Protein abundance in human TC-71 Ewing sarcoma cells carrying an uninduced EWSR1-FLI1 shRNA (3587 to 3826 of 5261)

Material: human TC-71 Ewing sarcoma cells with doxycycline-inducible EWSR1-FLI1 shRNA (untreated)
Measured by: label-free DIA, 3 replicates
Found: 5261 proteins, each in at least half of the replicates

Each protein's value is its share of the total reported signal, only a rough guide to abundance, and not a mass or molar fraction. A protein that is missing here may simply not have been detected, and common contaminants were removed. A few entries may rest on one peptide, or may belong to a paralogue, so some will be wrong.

Vacuolar protein sorting-associated protein 28 homolog (VPS28): 14 ppm; Cyclin-A2 (CCNA2): 14 ppm; tRNA (34-2'-O)-methyltransferase regulator WDR6 (WDR6): 14 ppm; Bis(5'-nucleosyl)-tetraphosphatase [asymmetrical] (NUDT2): 14 ppm; Conserved oligomeric Golgi complex subunit 2 (COG2): 14 ppm; Cytochrome c oxidase subunit 7A2-like, mitochondrial (COX7A2L): 14 ppm; Phosphoenolpyruvate carboxykinase [GTP], mitochondrial (PCK2): 14 ppm; Heparan sulfate 2-O-sulfotransferase 1 (HS2ST1): 14 ppm; CCHC-type zinc finger nucleic acid binding protein (CNBP): 14 ppm; Eukaryotic translation initiation factor 4E type 2 (EIF4E2): 14 ppm; Terminal uridylyltransferase 4 (TUT4): 14 ppm; L-2-hydroxyglutarate dehydrogenase, mitochondrial (L2HGDH): 14 ppm; cAMP-dependent protein kinase catalytic subunit alpha (PRKACA): 14 ppm; DNA replication complex GINS protein SLD5 (GINS4): 14 ppm; Trafficking protein particle complex subunit 8 (TRAPPC8): 14 ppm; GRIP1-associated protein 1 (GRIPAP1): 14 ppm; Epsin-1 (EPN1): 14 ppm; Serine incorporator 1 (SERINC1): 14 ppm; Cytochrome c oxidase assembly protein COX20, mitochondrial (COX20): 14 ppm; Kynurenine 3-monooxygenase (KMO): 14 ppm; 6-phosphofructo-2-kinase/fructose-2,6-bisphosphatase 3 (PFKFB3): 14 ppm; Zinc finger protein GLI2 (GLI2): 14 ppm; Vesicle transport protein GOT1B (GOLT1B): 14 ppm; Serine/threonine-protein phosphatase 4 regulatory subunit 3B (PPP4R3B): 13 ppm; Integrator complex subunit 11 (INTS11): 13 ppm; Phosphorylated adapter RNA export protein (PHAX): 13 ppm; Plexin domain-containing protein 2 (PLXDC2): 13 ppm; Actin-binding protein WASF2 (WASF2): 13 ppm; Actin-binding protein WASF1 (WASF1): 13 ppm.
Pre-mRNA-splicing factor ISY1 homolog (ISY1): 13 ppm; Acyl-coenzyme A thioesterase 13 (ACOT13): 13 ppm; Ubiquinone biosynthesis protein COQ9, mitochondrial (COQ9): 13 ppm; Endoplasmic reticulum metallopeptidase 1 (ERMP1): 13 ppm; CD151 antigen (CD151): 13 ppm; Syntaxin-binding protein 3 (STXBP3): 13 ppm; Coiled-coil domain-containing protein 158 (CCDC158): 13 ppm; Sorting nexin-4 (SNX4): 13 ppm; Telomerase RNA component interacting RNase (TRIR): 13 ppm; Transmembrane protein 160 (TMEM160): 13 ppm; Polycomb protein EED (EED): 13 ppm; Zinc finger protein 385A (ZNF385A): 13 ppm; Dual specificity protein phosphatase 12 (DUSP12): 13 ppm; Large ribosomal subunit protein bL34m (MRPL34): 13 ppm; Liprin-alpha-3 (PPFIA3): 13 ppm; Cytochrome b-c1 complex subunit 7 (UQCRB): 13 ppm; Synaptosomal-associated protein 29 (SNAP29): 13 ppm; Integrator complex subunit 5 (INTS5): 13 ppm; Apoptosis-stimulating of p53 protein 2 (TP53BP2): 13 ppm; COMM domain-containing protein 3 (COMMD3): 13 ppm; Serine palmitoyltransferase 2 (SPTLC2): 13 ppm; Actin nucleation-promoting factor WASL (WASL): 13 ppm; Deubiquitinase MYSM1 (MYSM1): 13 ppm; Sphingosine-1-phosphate lyase 1 (SGPL1): 13 ppm; Exocyst complex component 2 (EXOC2): 13 ppm; Protein disulfide isomerase CRELD1 (CRELD1): 13 ppm; Protein prune homolog 2 (PRUNE2): 13 ppm; Diacylglycerol lipase-beta (DAGLB): 13 ppm; TAF6-like RNA polymerase II p300/CBP-associated factor-associated factor 65 kDa subunit 6L (TAF6L): 13 ppm.
STE20/SPS1-related proline-alanine-rich protein kinase (STK39): 13 ppm; Segment polarity protein dishevelled homolog DVL-2 (DVL2): 13 ppm; Plasma alpha-L-fucosidase (FUCA2): 13 ppm; Dol-P-Man:Man(5)GlcNAc(2)-PP-Dol alpha-1,3-mannosyltransferase (ALG3): 13 ppm; Integrator complex subunit 12 (INTS12): 13 ppm; Sedoheptulokinase (SHPK): 13 ppm; Acetyl-coenzyme A synthetase, cytoplasmic (ACSS2): 13 ppm; Histone chaperone ASF1B (ASF1B): 13 ppm; Homeobox protein cut-like 1 (CUX1): 13 ppm; Myeloid differentiation primary response protein MyD88 (MYD88): 13 ppm; Oligoribonuclease, mitochondrial (REXO2): 13 ppm; Protein zwilch homolog (ZWILCH): 13 ppm; Multiple coagulation factor deficiency protein 2 (MCFD2): 13 ppm; tRNA (cytidine(32)/guanosine(34)-2'-O)-methyltransferase (FTSJ1): 13 ppm; Histone-lysine N-methyltransferase EZH2 (EZH2): 13 ppm; DnaJ homolog subfamily C member 17 (DNAJC17): 13 ppm; Protein jagunal homolog 1 (JAGN1): 13 ppm; Cyclic GMP-AMP synthase (CGAS): 13 ppm; Acyl-coenzyme A diphosphatase NUDT19 (NUDT19): 13 ppm; Large ribosomal subunit protein mL48 (MRPL48): 13 ppm; Trafficking protein particle complex subunit 1 (TRAPPC1): 13 ppm; Serum response factor-binding protein 1 (SRFBP1): 13 ppm; Polyribonucleotide 5'-hydroxyl-kinase Clp1 (CLP1): 13 ppm; Endoplasmic reticulum mannosyl-oligosaccharide 1,2-alpha-mannosidase (MAN1B1): 13 ppm; Regulator of G-protein signaling 3 (RGS3): 13 ppm; Neogenin (NEO1): 13 ppm; Stimulator of interferon genes protein (STING1): 13 ppm; Procollagen-lysine,2-oxoglutarate 5-dioxygenase 2 (PLOD2): 13 ppm; Coiled-coil domain-containing protein 80 (CCDC80): 13 ppm.
Isoamyl acetate-hydrolyzing esterase 1 homolog (IAH1): 13 ppm; Interleukin-1 receptor-associated kinase 4 (IRAK4): 13 ppm; Adaptin ear-binding coat-associated protein 2 (NECAP2): 13 ppm; Glutamyl-tRNA(Gln) amidotransferase subunit A, mitochondrial (QRSL1): 13 ppm; Cytosolic iron-sulfur assembly component 2B (CIAO2B): 13 ppm; Cystatin-B (CSTB): 13 ppm; Leucine-rich repeat protein SHOC-2 (SHOC2): 13 ppm; N-alpha-acetyltransferase 20 (NAA20): 13 ppm; Nuclear cap-binding protein subunit 2 (NCBP2): 13 ppm; Mediator of RNA polymerase II transcription subunit 24 (MED24): 13 ppm; Aurora kinase B (AURKB): 13 ppm; Citron Rho-interacting kinase (CIT): 13 ppm; PIH1 domain-containing protein 1 (PIH1D1): 13 ppm; Complex I assembly factor TIMMDC1, mitochondrial (TIMMDC1): 13 ppm; Thyroid transcription factor 1-associated protein 26 (CCDC59): 13 ppm; Ubiquitin carboxyl-terminal hydrolase 16 (USP16): 13 ppm; Centrosomal protein of 131 kDa (CEP131): 13 ppm; Zinc finger HIT domain-containing protein 2 (ZNHIT2): 13 ppm; Protein SCO1 homolog, mitochondrial (SCO1): 13 ppm; Splicing factor, suppressor of white-apricot homolog (SFSWAP): 13 ppm; Leucine-rich repeat-containing protein 57 (LRRC57): 12 ppm; Putative RNA-binding protein 15B (RBM15B): 12 ppm; rRNA N(6)-adenosine-methyltransferase METTL5 (METTL5): 12 ppm; Transcriptional regulator protein Pur-beta (PURB): 12 ppm; Rho GTPase-activating protein 30 (ARHGAP30): 12 ppm; FMR1-interacting protein NUFIP2 (NUFIP2): 12 ppm; EKC/KEOPS complex subunit LAGE3 (LAGE3): 12 ppm; Protein PAT1 homolog 1 (PATL1): 12 ppm; 45 kDa calcium-binding protein (SDF4): 12 ppm.
ETS-related transcription factor Elf-1 (ELF1): 12 ppm; Plasma serine protease inhibitor (SERPINA5): 12 ppm; Serpin B6 (SERPINB6): 12 ppm; Ashwin (C2orf49): 12 ppm; Inner centromere protein (INCENP): 12 ppm; Calcium-regulated heat-stable protein 1 (CARHSP1): 12 ppm; RNA binding motif protein, X-linked-like-1 (RBMXL1): 12 ppm; Nuclear body protein SP140-like protein (SP140L): 12 ppm; Echinoderm microtubule-associated protein-like 1 (EML1): 12 ppm; Dolichyl pyrophosphate Man9GlcNAc2 alpha-1,3-glucosyltransferase (ALG6): 12 ppm; GPI-anchor transamidase component GPAA1 (GPAA1): 12 ppm; N-acetylgalactosamine-6-sulfatase (GALNS): 12 ppm; 40S small subunit processome assembly factor 1 (FSAF1): 12 ppm; Interferon regulatory factor 6 (IRF6): 12 ppm; Rho guanine nucleotide exchange factor 18 (ARHGEF18): 12 ppm; Vascular endothelial growth factor receptor 1 (FLT1): 12 ppm; Disks large-associated protein 4 (DLGAP4): 12 ppm; Chronophin (PDXP): 12 ppm; Distal membrane-arm assembly complex protein 1 (DMAC1): 12 ppm; Epiplakin (EPPK1): 12 ppm; Threonylcarbamoyladenosine tRNA methylthiotransferase (CDKAL1): 12 ppm; FUN14 domain-containing protein 2 (FUNDC2): 12 ppm; Nucleoside diphosphate kinase homolog 7 (NME7): 12 ppm; NF-kappa-B inhibitor beta (NFKBIB): 12 ppm; RAB11-binding protein RELCH (RELCH): 12 ppm; Ubiquitin thioesterase otulin (OTULIN): 12 ppm; Aminopeptidase N (ANPEP): 12 ppm; Dihydroorotate dehydrogenase (quinone), mitochondrial (DHODH): 12 ppm; Fermitin family homolog 3 (FERMT3): 12 ppm.
Glutathione S-transferase Mu 4 (GSTM4): 12 ppm; TOM1-like protein 1 (TOM1L1): 12 ppm; 2-iminobutanoate/2-iminopropanoate deaminase (RIDA): 12 ppm; Ribosomal protein eS27-like (RPS27L): 12 ppm; Protein unc-119 homolog B (UNC119B): 12 ppm; Band 3 anion transport protein (SLC4A1): 12 ppm; CBY1-interacting BAR domain-containing protein 1 (CIBAR1): 12 ppm; Integrin alpha-V (ITGAV): 12 ppm; Delta(14)-sterol reductase TM7SF2 (TM7SF2): 12 ppm; Equilibrative nucleobase transporter 1 (SLC43A3): 12 ppm; Nucleus accumbens-associated protein 1 (NACC1): 12 ppm; Oxysterol-binding protein-related protein 10 (OSBPL10): 12 ppm; Transmembrane emp24 domain-containing protein 7 (TMED7): 12 ppm; Dolichol-phosphate mannosyltransferase subunit 3 (DPM3): 12 ppm; Exportin-6 (XPO6): 12 ppm; Uncharacterized protein KIAA2013 (KIAA2013): 12 ppm; 1-phosphatidylinositol 4,5-bisphosphate phosphodiesterase eta-2 (PLCH2): 12 ppm; rRNA-processing protein UTP23 homolog (UTP23): 12 ppm; Cytochrome c oxidase subunit 5A, mitochondrial (COX5A): 12 ppm; Zinc finger E-box-binding homeobox 2 (ZEB2): 12 ppm; 5-cytosine rRNA methyltransferase NSUN4 (NSUN4): 12 ppm; Tyrosyl-DNA phosphodiesterase 2 (TDP2): 12 ppm; N(G),N(G)-dimethylarginine dimethylaminohydrolase 1 (DDAH1): 12 ppm; Ubiquitin-associated domain-containing protein 2 (UBAC2): 12 ppm; Receptor-type tyrosine-protein phosphatase beta (PTPRB): 12 ppm; TBC1 domain family member 22A (TBC1D22A): 12 ppm; Mitochondrial import inner membrane translocase subunit Tim13 (TIMM13): 12 ppm; Ras-related protein Rab-4B (RAB4B): 12 ppm; [Pyruvate dehydrogenase (acetyl-transferring)] kinase isozyme 4, mitochondrial (PDK4): 12 ppm.
Synaptotagmin-1 (SYT1): 12 ppm; Cell division cycle protein 20 homolog (CDC20): 12 ppm; Engulfment and cell motility protein 1 (ELMO1): 12 ppm; Pleckstrin homology domain-containing family G member 3 (PLEKHG3): 12 ppm; Protein Dr1 (DR1): 12 ppm; Ragulator complex protein LAMTOR1 (LAMTOR1): 12 ppm; Adhesion G protein-coupled receptor E5 (ADGRE5): 12 ppm; Splicing factor, arginine/serine-rich 19 (SCAF1): 12 ppm; Collagen alpha-1(XVI) chain (COL16A1): 12 ppm; Lipolysis-stimulated lipoprotein receptor (LSR): 12 ppm; Vitamin K epoxide reductase complex subunit 1-like protein 1 (VKORC1L1): 12 ppm; Origin recognition complex subunit 1 (ORC1): 12 ppm; Lysophospholipase-like protein 1 (LYPLAL1): 12 ppm; Major prion protein (PRNP): 12 ppm; Syntaxin-4 (STX4): 12 ppm; cAMP-dependent protein kinase catalytic subunit beta (PRKACB): 12 ppm; E3 ubiquitin-protein ligase TRIM65 (TRIM65): 12 ppm; DENN domain-containing protein 2A (DENND2A): 12 ppm; Glycerol-3-phosphate acyltransferase 1, mitochondrial (GPAM): 12 ppm; Arf-GAP domain and FG repeat-containing protein 1 (AGFG1): 12 ppm; Proteasomal ATPase-associated factor 1 (PAAF1): 12 ppm; E3 ubiquitin-protein ligase RNF114 (RNF114): 12 ppm; Large ribosomal subunit protein mL55 (MRPL55): 11 ppm; Receptor expression-enhancing protein 6 (REEP6): 11 ppm; RNA-binding protein Musashi homolog 1 (MSI1): 11 ppm; Rho guanine nucleotide exchange factor 25 (ARHGEF25): 11 ppm; D-dopachrome decarboxylase (DDT): 11 ppm; Cytosolic Fe-S cluster assembly factor NUBP1 (NUBP1): 11 ppm; NADH dehydrogenase [ubiquinone] 1 beta subcomplex subunit 7 (NDUFB7): 11 ppm.
Glutathione peroxidase 1 (GPX1): 11 ppm; Ras-related protein Rab-3D (RAB3D): 11 ppm; Protein S100-A10 (S100A10): 11 ppm; Vacuolar protein sorting-associated protein 33A (VPS33A): 11 ppm; Transcription termination factor 2 (TTF2): 11 ppm; CXXC motif containing zinc binding protein (CZIB): 11 ppm; Splicing factor C9orf78 (C9orf78): 11 ppm; Centrosomal protein 43 (CEP43): 11 ppm; Protein odr-4 homolog (ODR4): 11 ppm; Scavenger receptor cysteine-rich domain-containing protein DMBT1 (DMBT1): 11 ppm; ATP synthase F(1) complex subunit delta, mitochondrial (ATP5F1D): 11 ppm; Geranylgeranyl pyrophosphate synthase (GGPS1): 11 ppm; Etoposide-induced protein 2.4 homolog (EI24): 11 ppm; CGG triplet repeat-binding protein 1 (CGGBP1): 11 ppm; Protein IMPACT (IMPACT): 11 ppm; Spermatogenesis-associated protein 16 (SPATA16): 11 ppm; Vacuolar protein sorting-associated protein 33B (VPS33B): 11 ppm; MHC class II regulatory factor RFX1 (RFX1): 11 ppm; Germinal-center associated nuclear protein (MCM3AP): 11 ppm; GDP-mannose 4,6 dehydratase (GMDS): 11 ppm; Fructose-2,6-bisphosphatase TIGAR (TIGAR): 11 ppm; Large subunit GTPase 1 homolog (LSG1): 11 ppm; Protein KTI12 homolog (KTI12): 11 ppm; Glia maturation factor beta (GMFB): 11 ppm; Cyclin-dependent kinase 7 (CDK7): 11 ppm; Tetranectin (CLEC3B): 11 ppm; 1-acyl-sn-glycerol-3-phosphate acyltransferase alpha (AGPAT1): 11 ppm; Protein FAM76A (FAM76A): 11 ppm; Ubiquitin carboxyl-terminal hydrolase 34 (USP34): 11 ppm.
28S rRNA (cytosine-C(5))-methyltransferase (NSUN5): 11 ppm; Protein kinase C and casein kinase substrate in neurons protein 3 (PACSIN3): 11 ppm; DnaJ homolog subfamily B member 12 (DNAJB12): 11 ppm; Phospholipid-transporting ATPase IG (ATP11C): 11 ppm; Selenoprotein W (SELENOW): 11 ppm; U1 small nuclear ribonucleoprotein C (SNRPC): 11 ppm; Large ribosomal subunit protein mL51 (MRPL51): 11 ppm; PRKC apoptosis WT1 regulator protein (PAWR): 11 ppm.